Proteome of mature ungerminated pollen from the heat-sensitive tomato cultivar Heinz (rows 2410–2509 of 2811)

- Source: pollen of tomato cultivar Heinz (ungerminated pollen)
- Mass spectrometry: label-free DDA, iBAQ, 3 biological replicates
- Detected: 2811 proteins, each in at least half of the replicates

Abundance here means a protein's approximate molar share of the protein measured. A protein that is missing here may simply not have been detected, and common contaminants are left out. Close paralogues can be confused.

| Rank | Gene or accession | Name | Matched species | Amount (ppm) | Seen in |
| --- | --- | --- | --- | --- | --- |
| 2410 | Solyc11g064850.2.1HypO-arabinosyltransfe | Solyc11g064850.2.1 Hyp O-arabinosyltransferase-like protein (AHRD V3.3 *** AT5G13500.3) |  | 5.1 | 2/3 |
| 2411 | Solyc03g007320.4.1Polypyrimidinetract-bi | Solyc03g007320.4.1 Polypyrimidine tract-binding protein-like protein.1 |  | 5.1 | 3/3 |
| 2412 | Solyc07g042910.4.1transmembraneprotein(A | Solyc07g042910.4.1 transmembrane protein (AHRD V3.3 *** AT5G58100.2) |  | 5.1 | 2/3 |
| 2413 | B9SIJ9 | Solyc03g080180.5.1 O-methyltransferase, putative (AHRD V3.11 *** tr | Ricinus communis | 5.1 | 2/3 |
| 2414 | T459_26433 | Solyc10g080750.3.1 Phosphatidylinositol 4-phosphate 5-kinase (AHRD V3.3 *** A0A2G2YNJ1_CAPAN) | Capsicum annuum | 5.1 | 2/3 |
| 2415 | BVC80_9093g139 | Solyc05g052490.3.1 Nucleoside phosphatase GDA1/CD39 (AHRD V3.3 *** A0A200PX71_9MAGN) | Macleaya cordata | 5 | 2/3 |
| 2416 | Solyc01g094350.4.1RNAhelicaseDEAD4 | Solyc01g094350.4.1 RNA helicase DEAD4 |  | 5 | 2/3 |
| 2417 | CQW23_24678 | Solyc10g081240.3.1 GrpE protein homolog (AHRD V3.3 *** A0A2G2VVH1_CAPBA) | Capsicum baccatum | 5 | 2/3 |
| 2418 | CQW23_09055 | Solyc04g016520.3.1 UDP-N-acetylglucosamine--dolichyl-phosphate N-acetylglucosaminephosphotransferase (AHRD V3.3 *** A0A2G2XAT5_CAPBA) | Capsicum baccatum | 5 | 2/3 |
| 2419 | A0A2G3C377 | Solyc07g063500.4.1 Lysine-specific histone demethylase 1-like protein 2 (AHRD V3.3 *** A0A2G3C377_CAPCH) |  | 5 | 2/3 |
| 2420 | Solyc07g006130.3.1Eukaryoticpeptidechain | Solyc07g006130.3.1 Eukaryotic peptide chain release factor subunit.1 |  | 4.9 | 2/3 |
| 2421 | T459_29746 | Solyc11g006340.2.1 Phosphoribosylaminoimidazole carboxylase (AHRD V3.3 *** A0A2G2Y6X3_CAPAN) | Capsicum annuum | 4.9 | 2/3 |
| 2422 | T459_09467 | Solyc03g112080.1.1 Manganese-dependent ADP-ribose/CDP-alcohol diphosphatase (AHRD V3.3 *** A0A1U8FY22_CAPAN) | Capsicum annuum | 4.9 | 2/3 |
| 2423 | L195_g005392 | Solyc02g038750.3.1 WD repeat-containing protein 55-like (AHRD V3.3 *** A0A2K3P0N4_TRIPR) | Trifolium pratense | 4.9 | 2/3 |
| 2424 | CQW23_15249 | Solyc06g066610.4.1 Golgin candidate 5 (AHRD V3.3 *** A0A2G2WLI4_CAPBA) | Capsicum baccatum | 4.9 | 3/3 |
| 2425 | BVC80_1787g210 | Solyc01g091560.2.1 Thioesterase superfamily (AHRD V3.3 *** A0A200QUL3_9MAGN) | Macleaya cordata | 4.9 | 2/3 |
| 2426 | T459_23962 | Solyc12g005760.2.1 Peroxisome biogenesis protein 22 (AHRD V3.3 *** A0A1U8EC78_CAPAN) | Capsicum annuum | 4.9 | 2/3 |
| 2427 | CTI12_AA265140 | Solyc02g088490.3.1 Saccharopine dehydrogenase (AHRD V3.3 *** A0A2U1NI14_ARTAN) | Artemisia annua | 4.9 | 2/3 |
| 2428 | Solyc12g006200.1.1calciumion-bindingprot | Solyc12g006200.1.1 calcium ion-binding protein (AHRD V3.3 *** AT4G12700.1) |  | 4.9 | 3/3 |
| 2429 | CTI12_AA509830 | Solyc01g080400.3.1 Protein phosphatase 2C family protein (AHRD V3.3 *** A0A2U1LBE2_ARTAN) | Artemisia annua | 4.9 | 2/3 |
| 2430 | Solyc04g077930.4.1Activatingsignalcointe | Solyc04g077930.4.1 Activating signal cointegrator.1 |  | 4.9 | 2/3 |
| 2431 | LC_TR18408_c1_g1_i1_g.62099 | Solyc07g054400.3.1 Centromere protein S (AHRD V3.3 *** A0A1J3FK69_NOCCA) | Noccaea caerulescens | 4.9 | 2/3 |
| 2432 | A0A1J3JDT3 | Solyc09g057920.3.1 N-alpha-acetyltransferase 25, NatB auxiliary subunit (AHRD V3.3 *** A0A1J3JDT3_NOCCA) | Noccaea caerulescens | 4.8 | 2/3 |
| 2433 | Solyc09g009190.5.11 | Solyc09g009190.5.1 1,4-alpha-glucan-branching enzyme 1, chloroplastic/amyloplastic (AHRD V3.11 *** tr |  | 4.8 | 3/3 |
| 2434 | L195_g011155 | Solyc01g067500.3.1 Serine/threonine protein phosphatase 2A regulatory subunit B subunit gamma-like protein (AHRD V3.3 *** A0A2K3PGU2_TRIPR) | Trifolium pratense | 4.8 | 2/3 |
| 2435 | Naga_100005g23 | Solyc03g063560.3.1 Glutamate synthase (AHRD V3.3 *** W7TEE5_9STRA) | Nannochloropsis gaditana | 4.8 | 2/3 |
| 2436 | L195_g003757 | Solyc11g010550.2.1 GPI ethanolamine phosphate transferase 2-like protein (AHRD V3.3 *** A0A2K3NW54_TRIPR) | Trifolium pratense | 4.8 | 2/3 |
| 2437 | A0A2G3BK16 | Solyc09g010560.3.1 5-oxoprolinase (AHRD V3.3 *** A0A2G3BK16_CAPCH) |  | 4.8 | 2/3 |
| 2438 | A0A2U1NXZ4 | Solyc08g068090.3.1 Hemoglobin 3 (AHRD V3.3 *** A0A2U1NXZ4_ARTAN) | Artemisia annua | 4.8 | 2/3 |
| 2439 | BVC80_1709g15 | Solyc06g048610.3.1 tRNA-binding domain (AHRD V3.3 *** A0A200Q6E8_9MAGN) | Macleaya cordata | 4.8 | 2/3 |
| 2440 | CTI12_AA199230 | Solyc08g082540.3.1 Galactose-binding domain-like protein (AHRD V3.3 *** A0A2U1P2Q8_ARTAN) | Artemisia annua | 4.8 | 2/3 |
| 2441 | CQW23_19026 | Solyc08g014060.4.1 Eukaryotic translation initiation factor 2A (AHRD V3.11 *** tr | Capsicum baccatum | 4.8 | 2/3 |
| 2442 | MP_TR12240_c0_g1_i1_g.35960 | Solyc06g053360.5.1 Protein ENHANCED DISEASE RESISTANCE 2-like (AHRD V3.11 *** tr | Noccaea caerulescens | 4.8 | 2/3 |
| 2443 | BVC80_7767g2 | Solyc07g064740.3.1 Rab3 GTPase-activating protein catalytic subunit (AHRD V3.3 *** A0A200QG39_9MAGN) | Macleaya cordata | 4.8 | 2/3 |
| 2444 | At1g07330 | Solyc06g005960.5.1 Dentin sialophosphoprotein (AHRD V3.11 *-* tr | Arabidopsis thaliana | 4.7 | 2/3 |
| 2445 | A0A2G3CDP5 | Solyc04g015200.3.1 ATP-dependent 6-phosphofructokinase (AHRD V3.3 *** A0A2G3CDP5_CAPCH) |  | 4.7 | 2/3 |
| 2446 | Solyc03g026010.3.1transmembraneprotein16 | Solyc03g026010.3.1 transmembrane protein 161AB protein (AHRD V3.3 *** AT5G52180.1) |  | 4.7 | 2/3 |
| 2447 | CQW23_11549 | Solyc03g120280.1.1 Nuclear pore complex protein NUP50A (AHRD V3.3 *** A0A2G2WQ64_CAPBA) | Capsicum baccatum | 4.7 | 2/3 |
| 2448 | CTI12_AA154720 | Solyc04g005430.4.1 S-adenosyl-L-methionine-dependent methyltransferases superfamily protein (AHRD V3.3 *** A0A2U1PA46_ARTAN) | Artemisia annua | 4.7 | 2/3 |
| 2449 | A0A2G3BY91 | Solyc07g008490.4.1 RNA-binding KH domain-containing protein PEPPER (AHRD V3.3 *** A0A2G3BY91_CAPCH) |  | 4.7 | 2/3 |
| 2450 | A0A1U8DZI7 | Solyc01g108030.5.1 Methylcrotonoyl-CoA carboxylase beta chain, mitochondrial (AHRD V3.11 *** tr | Capsicum annuum | 4.7 | 2/3 |
| 2451 | A0A1U8GH76 | Solyc03g005410.4.1 Phosphatidate cytidylyltransferase (AHRD V3.3 *** A0A1U8GH76_CAPAN),Pfam:PF01148 | Capsicum annuum | 4.7 | 2/3 |
| 2452 | HGL1 | Solyc08g075530.3.1 Alpha glucosidase-like protein (AHRD V3.3 *** Q93Y12_ARATH) | Arabidopsis thaliana | 4.7 | 2/3 |
| 2453 | A0A2U1LK20 | Solyc01g112240.4.1 Alpha-1,3-mannosyl-glycoprotein 2-beta-N-acetylglucosaminyltransferase (AHRD V3.3 *** A0A2U1LK20_ARTAN) | Artemisia annua | 4.7 | 2/3 |
| 2454 | Solyc11g045120.3.1Translationinitiationf | Solyc11g045120.3.1 Translation initiation factor SU.1 |  | 4.7 | 2/3 |
| 2455 | CQW23_29746 | Solyc10g007420.4.1 TPR repeat-containing thioredoxin TTL2 (AHRD V3.3 *** A0A2G2VCL7_CAPBA) | Capsicum baccatum | 4.7 | 2/3 |
| 2456 | CTI12_AA003850 | Solyc06g059980.3.1 O-fucosyltransferase family protein (AHRD V3.3 *** A0A2U1QP00_ARTAN) | Artemisia annua | 4.7 | 2/3 |
| 2457 | T459_07152 | Solyc02g094090.5.1 Vacuolar protein sorting-associated protein 52 A (AHRD V3.11 *** tr | Capsicum annuum | 4.6 | 2/3 |
| 2458 | Solyc04g079740.3.1tRNA-processingribonuc | Solyc04g079740.3.1 tRNA-processing ribonuclease BN (AHRD V3.3 *** AT1G48460.1) |  | 4.6 | 2/3 |
| 2459 | Solyc04g078820.4.1annexin7 | Solyc04g078820.4.1 annexin 7 |  | 4.6 | 2/3 |
| 2460 | T459_18772 | Solyc07g006330.2.1 Mannosyltransferase (AHRD V3.3 *** A0A2G2YZQ2_CAPAN) | Capsicum annuum | 4.6 | 2/3 |
| 2461 | B3H4A1 | Solyc01g098630.3.1 Mitochondrial inner membrane translocase complex, subunit Tim44-related protein (AHRD V3.3 *** B3H4A1_ARATH) | Arabidopsis thaliana | 4.6 | 2/3 |
| 2462 | CQW23_28542 | Solyc12g042430.2.1 Inositol polyphosphate multikinase (AHRD V3.3 *** A0A2G2VGT7_CAPBA) | Capsicum baccatum | 4.6 | 2/3 |
| 2463 | G5DW96 | Solyc07g053310.3.1 Adaptin ear-binding coat-associated protein (AHRD V3.3 *** G5DW96_SILLA) | Silene latifolia | 4.6 | 2/3 |
| 2464 | BVC80_8797g25 | Solyc04g082300.2.1 WD40 repeat (AHRD V3.3 *** A0A200PXT2_9MAGN) | Macleaya cordata | 4.6 | 2/3 |
| 2465 | T459_02844 | Solyc01g079860.3.1 ATP-dependent (S)-NAD(P)H-hydrate dehydratase (AHRD V3.3 *** A0A1U8EBN0_CAPAN) | Capsicum annuum | 4.5 | 2/3 |
| 2466 | K4D288 | Solyc10g078460.2.1 Phosphatidylinositol 4-phosphate 5-kinase (AHRD V3.3 *** K4D288_SOLLC) |  | 4.5 | 2/3 |
| 2467 | Solyc12g099400.2.1hypotheticalprotein(AH | Solyc12g099400.2.1 hypothetical protein (AHRD V3.3 *** AT4G16060.1) |  | 4.5 | 2/3 |
| 2468 | TorRG33x02_053230 | Solyc05g013730.3.1 O-fucosyltransferase (AHRD V3.3 *** A0A2P5FMT7_TREOI) | Trema orientale | 4.4 | 3/3 |
| 2469 | L195_g001992 | Solyc04g082560.4.1 Calcium-binding ef-hand-containing protein (AHRD V3.3 *** A0A2K3NR85_TRIPR) | Trifolium pratense | 4.4 | 3/3 |
| 2470 | LOC100275997 | Solyc10g081380.2.1 DnaJ/Hsp40 cysteine-rich domain superfamily protein (AHRD V3.3 *** B6T2N0_MAIZE) | Zea mays | 4.4 | 2/3 |
| 2471 | Solyc01g090780.3.1CCR4-NOTtranscriptionc | Solyc01g090780.3.1 CCR4-NOT transcription complex subunit.1 |  | 4.4 | 2/3 |
| 2472 | A0A2G3CKZ4 | Solyc03g033400.4.1 Vacuolar protein sorting-associated protein 35 (AHRD V3.3 *** A0A2G3CKZ4_CAPCH) |  | 4.4 | 2/3 |
| 2473 | CQW23_34221 | Solyc12g062290.2.1 Protease Do-like 9 (AHRD V3.3 *** A0A2G2UZN1_CAPBA) | Capsicum baccatum | 4.4 | 2/3 |
| 2474 | BVC80_8929g3 | Solyc04g080050.4.1 EXS (AHRD V3.3 *** A0A200R094_9MAGN) | Macleaya cordata | 4.4 | 2/3 |
| 2475 | TBK10 | Solyc03g120810.4.1 Kinesin-like protein (AHRD V3.3 *** Q9AVP4_TOBAC) | Nicotiana tabacum | 4.4 | 2/3 |
| 2476 | A0A2U1KMA0 | Solyc08g043140.4.1 C2 domain, Arf GTPase activating protein (AHRD V3.3 *** A0A2U1KMA0_ARTAN) | Artemisia annua | 4.4 | 2/3 |
| 2477 | MNB8.11 | Solyc03g083010.3.1 Alpha/beta-Hydrolases superfamily protein (AHRD V3.3 *** Q9LVU7_ARATH) | Arabidopsis thaliana | 4.4 | 2/3 |
| 2478 | BVC80_931g5 | Solyc03g117350.1.1 Amino acid transporter (AHRD V3.3 *** A0A200QAF8_9MAGN) | Macleaya cordata | 4.4 | 2/3 |
| 2479 | L195_g018798 | Solyc05g051840.1.1 Trafficking protein particle complex subunit 12-like protein (AHRD V3.3 *** A0A2K3MXS8_TRIPR) | Trifolium pratense | 4.3 | 2/3 |
| 2480 | T459_34108 | Solyc09g065950.3.1 F-actin-capping protein subunit alpha (AHRD V3.3 *** A0A2G2XXJ8_CAPAN) | Capsicum annuum | 4.3 | 2/3 |
| 2481 | A0A2G3C2E2 | Solyc07g065890.3.1 Uridine kinase (AHRD V3.3 *** A0A2G3C2E2_CAPCH) |  | 4.3 | 2/3 |
| 2482 | BVC80_9097g7 | Solyc10g086430.3.1 WD40 repeat (AHRD V3.3 *** A0A200QES9_9MAGN) | Macleaya cordata | 4.3 | 3/3 |
| 2483 | A0A1U8F078 | Solyc12g096640.4.1 la-related protein 6B-like (AHRD V3.11 *** tr |  | 4.3 | 2/3 |
| 2484 | LOC100217063 | Solyc07g006180.4.1 Tetratricopeptide repeat (TPR)-like superfamily protein (AHRD V3.11 *** tr | Zea mays | 4.3 | 2/3 |
| 2485 | GA_TR9562_c0_g1_i1_g.30367 | Solyc02g093770.3.1 GPI inositol-deacylase (AHRD V3.3 *** A0A1J3D6Y4_NOCCA) | Noccaea caerulescens | 4.3 | 3/3 |
| 2486 | Solyc02g076870.4.1Hydrolase-likeproteinf | Solyc02g076870.4.1 Hydrolase-like protein family (AHRD V3.3 *** AT1G29120.8) |  | 4.3 | 2/3 |
| 2487 | At2g47090 | Solyc01g068390.3.1 Zinc ion binding/nucleic acid binding protein (AHRD V3.3 *-* F4IK69_ARATH) | Arabidopsis thaliana | 4.2 | 2/3 |
| 2488 | BVC80_1777g50 | Solyc05g013070.3.1 Protein kinase domain (AHRD V3.3 *** A0A200QP76_9MAGN) | Macleaya cordata | 4.2 | 3/3 |
| 2489 | A0A2G3CXG8 | Solyc03g098170.3.1 Tubulin-folding cofactor B (AHRD V3.3 *** A0A2G3CXG8_CAPCH) |  | 4.2 | 2/3 |
| 2490 | A0A1U8G4P2 | Solyc09g098040.3.1 Phosphoglucan, water dikinase, chloroplastic (AHRD V3.3 *** A0A1U8G4P2_CAPAN) | Capsicum annuum | 4.2 | 2/3 |
| 2491 | NINV3 | Solyc01g111100.6.1 Neutral/alkaline invertase (AHRD V3.11 *** tr | Manihot esculenta | 4.2 | 2/3 |
| 2492 | BnaA10g16890D | Solyc10g076650.3.1 BnaA10g16890D protein (AHRD V3.3 *** A0A078HM74_BRANA) | Brassica napus | 4.2 | 3/3 |
| 2493 | ATG18f | Solyc01g099400.4.1 WD-40 repeat containing protein (AHRD V3.3 *** A0A0K0XR34_TOBAC) | Nicotiana tabacum | 4.2 | 2/3 |
| 2494 | T459_26536 | Solyc10g079720.2.1 Cystathionine beta-lyase (AHRD V3.3 *** A0A1U8EBG6_CAPAN) | Capsicum annuum | 4.2 | 2/3 |
| 2495 | LE_TR5738_c0_g1_i1_g.21156 | Solyc02g089810.3.1 Translation initiation factor eIF-2B subunit delta (AHRD V3.3 *** A0A1J3G9G6_NOCCA) | Noccaea caerulescens | 4.1 | 2/3 |
| 2496 | Solyc04g005340.2.1Alpha-1 | Solyc04g005340.2.1 Alpha-1,4-glucan-protein synthase [udp-forming].1 |  | 4.1 | 2/3 |
| 2497 | T459_12319 | Solyc04g064820.3.1 Vacuolar protein sorting-associated protein 45-like protein (AHRD V3.3 *** A0A1U8GE37_CAPAN) | Capsicum annuum | 4.1 | 2/3 |
| 2498 | A0A1U8E418 | Solyc09g031970.3.1 Alpha-1,4 glucan phosphorylase (AHRD V3.3 *** A0A1U8E418_CAPAN) | Capsicum annuum | 4.1 | 2/3 |
| 2499 | T459_14099 | Solyc11g033260.2.1 Pseudouridine-5-phosphate glycosidase (AHRD V3.3 *** A0A1U8FDI0_CAPAN) | Capsicum annuum | 4.1 | 2/3 |
| 2500 | Solyc11g062360.2.1transferringglycosylgr | Solyc11g062360.2.1 transferring glycosyl group transferase (AHRD V3.3 *** AT5G12260.1) |  | 4.1 | 2/3 |
| 2501 | Solyc07g045230.4.1GBF-interactingprotein | Solyc07g045230.4.1 GBF-interacting protein 1-like isoform .1 |  | 4.1 | 3/3 |
| 2502 | A0A2G3CVX7 | Solyc03g007120.3.1 Protein trichome birefringence-like 18 (AHRD V3.3 *** A0A2G3CVX7_CAPCH) |  | 4.1 | 2/3 |
| 2503 | ECT2 | Solyc01g103540.3.1 Evolutionarily conserved C-terminal region 2 (AHRD V3.3 *-* F4JDC2_ARATH) | Arabidopsis thaliana | 4 | 2/3 |
| 2504 | Solyc03g078400.3.1actin | Solyc03g078400.3.1 actin |  | 4 | 2/3 |
| 2505 | A0A2G3CWQ2 | Solyc03g007610.4.1 DnaJ protein ERDJ2A (AHRD V3.3 *** A0A2G3CWQ2_CAPCH) |  | 4 | 2/3 |
| 2506 | NHL4 | Solyc07g054250.2.1 Late embryogenesis abundant (LEA) hydroxyproline-rich glycoprotein family (AHRD V3.3 *** Q9SLI0_ARATH) | Arabidopsis thaliana | 4 | 2/3 |
| 2507 | A0A2G3C1Z1 | Solyc07g062070.3.1 Ribokinase (AHRD V3.3 *** A0A2G3C1Z1_CAPCH) |  | 4 | 2/3 |
| 2508 | L195_g003794 | Solyc04g076430.3.1 Geranylgeranyl transferase type-2 subunit alpha-like (AHRD V3.3 *** A0A2K3NW86_TRIPR) | Trifolium pratense | 4 | 2/3 |
| 2509 | T459_24175 | Solyc12g006960.2.1 Sulfate transporter 3.2 (AHRD V3.3 *** A0A2G2YUG5_CAPAN) | Capsicum annuum | 4 | 2/3 |